**Protein content of rat hind-leg skeletal muscle measured by Zeno SWATH DIA (rows 1–341 of 1709)**

Fresh-frozen rat rear-leg muscle was digested into peptides and analysed by micro-flow liquid chromatography with data-independent acquisition (Zeno SWATH) on a ZenoTOF 7600. The same digest was injected repeatedly as part of a method comparison across rat organs, and proteins were quantified with DIA-NN.

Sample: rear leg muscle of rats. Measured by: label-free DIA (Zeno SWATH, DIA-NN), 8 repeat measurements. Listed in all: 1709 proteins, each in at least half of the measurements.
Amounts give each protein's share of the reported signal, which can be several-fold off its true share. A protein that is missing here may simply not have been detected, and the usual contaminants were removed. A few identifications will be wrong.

| rank | symbol | share (%) | seen in |
| --- | --- | --- | --- |
| 1 | Tpm1 | 4.3 | 8/8 |
| 2 | Aldoa | 3.9 | 8/8 |
| 3 | Pygm | 3.4 | 8/8 |
| 4 | Acta1 | 2.9 | 8/8 |
| 5 | Pkm | 2 | 8/8 |
| 6 | Myl1 | 1.9 | 8/8 |
| 7 | Tpm2 | 1.9 | 8/8 |
| 8 | Ca3 | 1.8 | 8/8 |
| 9 | Gapdh | 1.7 | 8/8 |
| 10 | Slc25a4 | 1.7 | 8/8 |
| 11 | Pvalb | 1.5 | 8/8 |
| 12 | Ldha | 1.5 | 8/8 |
| 13 | Pgk1 | 1.4 | 8/8 |
| 14 | Myh7 | 1.4 | 8/8 |
| 15 | Ckm | 1.4 | 8/8 |
| 16 | Tpi1 | 1.3 | 8/8 |
| 17 | Myh4 | 1.3 | 8/8 |
| 18 | Atp2a1 | 1.3 | 8/8 |
| 19 | Pgam2 | 1.3 | 8/8 |
| 20 | Casq1 | 1.1 | 8/8 |
| 21 | Eno3 | 1 | 8/8 |
| 22 | Ak1 | 0.95 | 8/8 |
| 23 | Mdh2 | 0.85 | 8/8 |
| 24 | Tnni2 | 0.82 | 8/8 |
| 25 | Fhl1 | 0.78 | 8/8 |
| 26 | Atp5f1b | 0.72 | 8/8 |
| 27 | Flnc | 0.66 | 8/8 |
| 28 | Pgm1 | 0.62 | 8/8 |
| 29 | Myl11 | 0.59 | 8/8 |
| 30 | Des | 0.59 | 8/8 |
| 31 | Pfkm | 0.57 | 8/8 |
| 32 | Atp5f1a | 0.57 | 8/8 |
| 33 | Vdac1 | 0.54 | 8/8 |
| 34 | Myl3 | 0.52 | 8/8 |
| 35 | Mdh1 | 0.49 | 8/8 |
| 36 | Cycs | 0.48 | 8/8 |
| 37 | Aco2 | 0.46 | 8/8 |
| 38 | Mt-co2 | 0.43 | 8/8 |
| 39 | Slc25a5 | 0.42 | 8/8 |
| 40 | Lgals1 | 0.42 | 8/8 |
| 41 | Gpi | 0.42 | 8/8 |
| 42 | Dlat | 0.4 | 8/8 |
| 43 | Myh8 | 0.39 | 8/8 |
| 44 | Alb | 0.38 | 8/8 |
| 45 | Idh2 | 0.37 | 8/8 |
| 46 | Cox4i1 | 0.36 | 8/8 |
| 47 | Atp5po | 0.35 | 8/8 |
| 48 | Eno1 | 0.35 | 8/8 |
| 49 | Col1a1 | 0.34 | 8/8 |
| 50 | Ywhae | 0.33 | 8/8 |
| 51 | Myl2 | 0.33 | 8/8 |
| 52 | Got2 | 0.31 | 8/8 |
| 53 | Tnnt1 | 0.31 | 8/8 |
| 54 | Cox5b | 0.3 | 8/8 |
| 55 | Vdac2 | 0.3 | 8/8 |
| 56 | Gpd1 | 0.3 | 8/8 |
| 57 | Pdlim5 | 0.3 | 8/8 |
| 58 | Park7 | 0.29 | 8/8 |
| 59 | Cox6c2 | 0.29 | 8/8 |
| 60 | Hspa8 | 0.29 | 8/8 |
| 61 | Got1 | 0.28 | 8/8 |
| 62 | Fabp3 | 0.28 | 8/8 |
| 63 | Hbb | 0.28 | 8/8 |
| 64 | Ckmt2 | 0.28 | 8/8 |
| 65 | Pdlim7 | 0.27 | 8/8 |
| 66 | Tnnt3 | 0.27 | 8/8 |
| 67 | H4c2 | 0.26 | 8/8 |
| 68 | Tnni1 | 0.26 | 8/8 |
| 69 | Uqcrc1 | 0.26 | 8/8 |
| 70 | Bin1 | 0.25 | 8/8 |
| 71 | Abcb6 | 0.25 | 5/8 |
| 72 | Cryab | 0.25 | 8/8 |
| 73 | Actn4 | 0.25 | 8/8 |
| 74 | Cox5a | 0.25 | 8/8 |
| 75 | Slc25a3 | 0.24 | 8/8 |
| 76 | Plec | 0.23 | 8/8 |
| 77 | Cs | 0.23 | 8/8 |
| 78 | Atp5mf | 0.22 | 8/8 |
| 79 | H2ac18 | 0.21 | 8/8 |
| 80 | Hsp90ab1 | 0.21 | 8/8 |
| 81 | Tf | 0.21 | 8/8 |
| 82 | Atp5f1d | 0.21 | 8/8 |
| 83 | Atp5f1c | 0.21 | 8/8 |
| 84 | Atp5pf | 0.21 | 8/8 |
| 85 | Hspb6 | 0.21 | 8/8 |
| 86 | Nme2 | 0.2 | 8/8 |
| 87 | Atp2a2 | 0.2 | 8/8 |
| 88 | Etfa | 0.2 | 8/8 |
| 89 | Ampd1 | 0.19 | 8/8 |
| 90 | Mybpc1 | 0.19 | 8/8 |
| 91 | Pdhb | 0.19 | 8/8 |
| 92 | Hspb1 | 0.19 | 8/8 |
| 93 | Atp5pd | 0.19 | 8/8 |
| 94 | Fabp4 | 0.19 | 8/8 |
| 95 | Pdha1 | 0.19 | 8/8 |
| 96 | Uqcrc2 | 0.18 | 8/8 |
| 97 | Dcn | 0.18 | 8/8 |
| 98 | Mb | 0.18 | 8/8 |
| 99 | Ment | 0.18 | 8/8 |
| 100 | Uqcrh | 0.18 | 8/8 |
| 101 | Eef1a1 | 0.17 | 8/8 |
| 102 | Atp5me | 0.17 | 8/8 |
| 103 | Ndufv2 | 0.17 | 8/8 |
| 104 | Dld | 0.17 | 8/8 |
| 105 | Glo1 | 0.16 | 8/8 |
| 106 | Klhl41 | 0.16 | 8/8 |
| 107 | Ldhb | 0.15 | 8/8 |
| 108 | Atp5pb | 0.15 | 8/8 |
| 109 | Hadha | 0.15 | 8/8 |
| 110 | Ryr2 | 0.15 | 8/8 |
| 111 | Hspe1 | 0.15 | 8/8 |
| 112 | Vim | 0.15 | 8/8 |
| 113 | Trmt10c | 0.15 | 8/8 |
| 114 | Dlst | 0.14 | 8/8 |
| 115 | Hadhb | 0.14 | 8/8 |
| 116 | Calm1/Calm2/Calm3 | 0.14 | 8/8 |
| 117 | Tubb4b | 0.14 | 8/8 |
| 118 | Hint1 | 0.14 | 8/8 |
| 119 | Serpina1 | 0.14 | 8/8 |
| 120 | Idh3g | 0.14 | 8/8 |
| 121 | Fh | 0.14 | 8/8 |
| 122 | H2bc1 | 0.13 | 8/8 |
| 123 | Sdhb | 0.13 | 8/8 |
| 124 | Eef2 | 0.13 | 8/8 |
| 125 | Tpt1 | 0.13 | 8/8 |
| 126 | Prdx3 | 0.13 | 8/8 |
| 127 | H3-3b | 0.13 | 8/8 |
| 128 | Suclg1 | 0.13 | 8/8 |
| 129 | Eif5a | 0.12 | 8/8 |
| 130 | Dbi | 0.12 | 8/8 |
| 131 | Acat1 | 0.12 | 8/8 |
| 132 | Acadl | 0.12 | 8/8 |
| 133 | Nexn | 0.12 | 8/8 |
| 134 | Actn1 | 0.12 | 8/8 |
| 135 | Uqcrfs1 | 0.12 | 8/8 |
| 136 | Idh3a | 0.12 | 8/8 |
| 137 | Col1a2 | 0.12 | 8/8 |
| 138 | Herc4 | 0.12 | 8/8 |
| 139 | Acsl1 | 0.11 | 8/8 |
| 140 | Akr1b1 | 0.11 | 8/8 |
| 141 | H1-4 | 0.11 | 8/8 |
| 142 | Mybph | 0.11 | 8/8 |
| 143 | Capza2 | 0.11 | 8/8 |
| 144 | Rad50 | 0.11 | 8/8 |
| 145 | Sdha | 0.11 | 8/8 |
| 146 | Rps27a | 0.11 | 8/8 |
| 147 | Idh3B | 0.11 | 8/8 |
| 148 | Eef1a2 | 0.11 | 8/8 |
| 149 | Acaa2 | 0.11 | 8/8 |
| 150 | Lum | 0.11 | 8/8 |
| 151 | Tuba4a | 0.11 | 8/8 |
| 152 | Rtn4 | 0.11 | 8/8 |
| 153 | Ccdc51 | 0.11 | 8/8 |
| 154 | Ogdh | 0.11 | 8/8 |
| 155 | Ndufs1 | 0.11 | 8/8 |
| 156 | Etfb | 0.11 | 8/8 |
| 157 | Pdlim3 | 0.11 | 8/8 |
| 158 | Prdx5 | 0.11 | 8/8 |
| 159 | A1i3 | 0.11 | 8/8 |
| 160 | Acadm | 0.11 | 8/8 |
| 161 | Anxa6 | 0.11 | 8/8 |
| 162 | Pebp1 | 0.11 | 8/8 |
| 163 | Gulo | 0.11 | 6/8 |
| 164 | Ndufs4 | 0.1 | 8/8 |
| 165 | Acadvl | 0.1 | 8/8 |
| 166 | Q00715 | 0.099 | 8/8 |
| 167 | Ywhag | 0.098 | 8/8 |
| 168 | Actb/Actg1 | 0.098 | 8/8 |
| 169 | Prdx1 | 0.096 | 8/8 |
| 170 | Vdac3 | 0.095 | 8/8 |
| 171 | P11517 | 0.094 | 8/8 |
| 172 | Tmem38a | 0.094 | 8/8 |
| 173 | P56571 | 0.093 | 8/8 |
| 174 | Prdx2 | 0.092 | 8/8 |
| 175 | Hadh | 0.092 | 8/8 |
| 176 | Hspd1 | 0.091 | 8/8 |
| 177 | Cisd1 | 0.09 | 8/8 |
| 178 | Uqcrq | 0.089 | 8/8 |
| 179 | Sar1b | 0.088 | 8/8 |
| 180 | Rpl6 | 0.088 | 8/8 |
| 181 | Ppia | 0.087 | 8/8 |
| 182 | Serpina3l | 0.087 | 8/8 |
| 183 | Rplp2 | 0.086 | 8/8 |
| 184 | Synpo2 | 0.085 | 8/8 |
| 185 | Acyp2 | 0.085 | 8/8 |
| 186 | Ndufa10 | 0.083 | 8/8 |
| 187 | Wdr1 | 0.083 | 8/8 |
| 188 | Ift80 | 0.083 | 8/8 |
| 189 | Sod2 | 0.083 | 8/8 |
| 190 | Pygl | 0.081 | 8/8 |
| 191 | Trim72 | 0.08 | 8/8 |
| 192 | Fbp2 | 0.08 | 8/8 |
| 193 | Cox7a2 | 0.08 | 8/8 |
| 194 | Atp1a2 | 0.078 | 8/8 |
| 195 | Atp5mg | 0.078 | 8/8 |
| 196 | Atp5f1e | 0.077 | 8/8 |
| 197 | Actg2 | 0.077 | 8/8 |
| 198 | Coq8a | 0.077 | 8/8 |
| 199 | Tuba8 | 0.076 | 8/8 |
| 200 | Hspa9 | 0.074 | 8/8 |
| 201 | Eif4a2 | 0.073 | 8/8 |
| 202 | Gyg1 | 0.073 | 8/8 |
| 203 | Immt | 0.072 | 8/8 |
| 204 | Tufm | 0.072 | 8/8 |
| 205 | Tpm4 | 0.072 | 8/8 |
| 206 | Macrod1 | 0.071 | 8/8 |
| 207 | Cavin1 | 0.071 | 8/8 |
| 208 | Fkbp1a | 0.07 | 8/8 |
| 209 | Hspa1a/Hspa1b | 0.07 | 8/8 |
| 210 | Pfn1 | 0.07 | 8/8 |
| 211 | Txn | 0.068 | 8/8 |
| 212 | Mif | 0.068 | 8/8 |
| 213 | Serpina3k | 0.068 | 8/8 |
| 214 | Ttr | 0.068 | 8/8 |
| 215 | Tpm3 | 0.067 | 8/8 |
| 216 | Myh3 | 0.067 | 8/8 |
| 217 | Eef1d | 0.066 | 8/8 |
| 218 | Mpc2 | 0.066 | 8/8 |
| 219 | Myh6 | 0.064 | 8/8 |
| 220 | Tmem109 | 0.064 | 8/8 |
| 221 | Casq2 | 0.064 | 8/8 |
| 222 | Sod1 | 0.063 | 8/8 |
| 223 | Ndufs6 | 0.063 | 8/8 |
| 224 | Echs1 | 0.063 | 8/8 |
| 225 | Cav1 | 0.062 | 8/8 |
| 226 | Ube2n | 0.061 | 8/8 |
| 227 | Capzb | 0.06 | 8/8 |
| 228 | Nutf2 | 0.06 | 8/8 |
| 229 | Psmd10 | 0.06 | 8/8 |
| 230 | Rps12 | 0.059 | 8/8 |
| 231 | Phb1 | 0.059 | 8/8 |
| 232 | Acads | 0.059 | 8/8 |
| 233 | Slc25a11 | 0.058 | 8/8 |
| 234 | Rps6 | 0.057 | 8/8 |
| 235 | Vcp | 0.057 | 8/8 |
| 236 | Rps13 | 0.057 | 8/8 |
| 237 | Ybx1 | 0.056 | 8/8 |
| 238 | Rps25 | 0.055 | 8/8 |
| 239 | Rpl4 | 0.054 | 8/8 |
| 240 | Hpx | 0.054 | 8/8 |
| 241 | Eci1 | 0.054 | 8/8 |
| 242 | Prdx4 | 0.054 | 8/8 |
| 243 | Rpl26 | 0.053 | 8/8 |
| 244 | Gdi2 | 0.052 | 8/8 |
| 245 | Banf1 | 0.052 | 8/8 |
| 246 | Oxct1 | 0.052 | 8/8 |
| 247 | Coq9 | 0.051 | 8/8 |
| 248 | Vapa | 0.051 | 8/8 |
| 249 | Ndufs2 | 0.051 | 8/8 |
| 250 | Ryr1 | 0.051 | 8/8 |
| 251 | Atp1a1 | 0.051 | 8/8 |
| 252 | Hba1 | 0.051 | 8/8 |
| 253 | Nefm | 0.05 | 8/8 |
| 254 | Mpst | 0.05 | 8/8 |
| 255 | Mylk2 | 0.05 | 8/8 |
| 256 | Ndrg2 | 0.05 | 8/8 |
| 257 | Prorp | 0.049 | 8/8 |
| 258 | Lmna | 0.048 | 8/8 |
| 259 | Rpl5 | 0.048 | 8/8 |
| 260 | Ckb | 0.048 | 8/8 |
| 261 | Rpl18 | 0.048 | 8/8 |
| 262 | Rps26 | 0.048 | 8/8 |
| 263 | Uba1 | 0.048 | 8/8 |
| 264 | Dync1h1 | 0.047 | 8/8 |
| 265 | Atp5mk | 0.047 | 8/8 |
| 266 | Arl6ip5 | 0.046 | 8/8 |
| 267 | Rps20 | 0.046 | 8/8 |
| 268 | Rpl7a | 0.046 | 8/8 |
| 269 | Rps2 | 0.046 | 8/8 |
| 270 | Rpl38 | 0.046 | 8/8 |
| 271 | Rpsa | 0.046 | 8/8 |
| 272 | Rpl24 | 0.046 | 8/8 |
| 273 | Rpl13a | 0.045 | 8/8 |
| 274 | Rpl35 | 0.045 | 8/8 |
| 275 | Rps8 | 0.045 | 8/8 |
| 276 | Mt-atp8 | 0.045 | 8/8 |
| 277 | Rpl10a | 0.045 | 8/8 |
| 278 | Rps3a | 0.045 | 8/8 |
| 279 | Ndufa9 | 0.044 | 8/8 |
| 280 | Pgp | 0.044 | 8/8 |
| 281 | Ivd | 0.044 | 8/8 |
| 282 | Ran | 0.044 | 8/8 |
| 283 | Crip1 | 0.043 | 8/8 |
| 284 | Rpl23a | 0.043 | 8/8 |
| 285 | Hnrnpa2b1 | 0.043 | 8/8 |
| 286 | Hsd17b10 | 0.043 | 8/8 |
| 287 | Prdx6 | 0.043 | 8/8 |
| 288 | Rps19 | 0.043 | 8/8 |
| 289 | Rac1 | 0.043 | 8/8 |
| 290 | Rps16 | 0.042 | 8/8 |
| 291 | Gstm2 | 0.042 | 8/8 |
| 292 | Rps3 | 0.042 | 8/8 |
| 293 | Rpl35a | 0.042 | 8/8 |
| 294 | Serpinh1 | 0.041 | 8/8 |
| 295 | Rps15a | 0.041 | 8/8 |
| 296 | Aldh6a1 | 0.041 | 8/8 |
| 297 | Rpl13 | 0.041 | 8/8 |
| 298 | P4hb | 0.041 | 8/8 |
| 299 | Eef1g | 0.04 | 8/8 |
| 300 | A1m | 0.04 | 8/8 |
| 301 | Mpc1 | 0.04 | 8/8 |
| 302 | Ndufb1 | 0.04 | 8/8 |
| 303 | Rps9 | 0.04 | 8/8 |
| 304 | Aldh2 | 0.039 | 8/8 |
| 305 | Rpl12 | 0.039 | 8/8 |
| 306 | Rps21 | 0.039 | 8/8 |
| 307 | Trap1 | 0.039 | 8/8 |
| 308 | Tuba1c | 0.038 | 8/8 |
| 309 | Phb2 | 0.038 | 8/8 |
| 310 | Rpl9 | 0.038 | 8/8 |
| 311 | Myh9 | 0.038 | 8/8 |
| 312 | Ola1 | 0.038 | 8/8 |
| 313 | Psme1 | 0.038 | 8/8 |
| 314 | Gpd2 | 0.037 | 8/8 |
| 315 | Pcmt1 | 0.037 | 8/8 |
| 316 | Rack1 | 0.037 | 8/8 |
| 317 | Fau | 0.037 | 8/8 |
| 318 | Trdn | 0.036 | 8/8 |
| 319 | Rab1A | 0.036 | 8/8 |
| 320 | Apoa1 | 0.036 | 8/8 |
| 321 | Calr | 0.036 | 8/8 |
| 322 | Glrx | 0.036 | 8/8 |
| 323 | Rps28 | 0.036 | 8/8 |
| 324 | Rpl8 | 0.036 | 8/8 |
| 325 | Myl6 | 0.036 | 8/8 |
| 326 | H2az1 | 0.035 | 8/8 |
| 327 | Gys1 | 0.035 | 8/8 |
| 328 | Crat | 0.035 | 8/8 |
| 329 | Hspb7 | 0.035 | 8/8 |
| 330 | Rpl14 | 0.035 | 8/8 |
| 331 | Fbp1 | 0.035 | 8/8 |
| 332 | Rpl17 | 0.035 | 8/8 |
| 333 | C3 | 0.035 | 8/8 |
| 334 | Fetub | 0.035 | 8/8 |
| 335 | Cacna2d1 | 0.034 | 8/8 |
| 336 | Rpl10 | 0.034 | 8/8 |
| 337 | Arf5 | 0.034 | 8/8 |
| 338 | H1-0 | 0.034 | 8/8 |
| 339 | Rpl22 | 0.034 | 8/8 |
| 340 | Cacnb1 | 0.033 | 8/8 |
| 341 | Mug1 | 0.033 | 8/8 |

Glycolytic enzymes (aldolase A, muscle glycogen phosphorylase, pyruvate kinase, GAPDH, lactate dehydrogenase A) and contractile proteins dominate. Parvalbumin, fast troponin I, SERCA1 and myosin-4 point to fast-twitch fibres, while myosin-7 indicates some slow fibres in the mix.